== Photosystem I assembly protein Ycf4 (ycf4), Phaeodactylum tricornutum ==

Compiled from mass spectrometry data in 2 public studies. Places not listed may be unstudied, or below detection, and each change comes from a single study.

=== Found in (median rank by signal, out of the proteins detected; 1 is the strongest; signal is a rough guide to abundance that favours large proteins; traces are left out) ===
cultured cells | #1300 of 4000 (2 studies, 620 to 2000)
cultured cells (Phaeodactylum tricornutum with Marinobacter sp.) | #2000 of 4300 (1 study)
cultured cells (Phaeodactylum tricornutum with Rhodophyticola sp.) | #2300 of 4600 (1 study)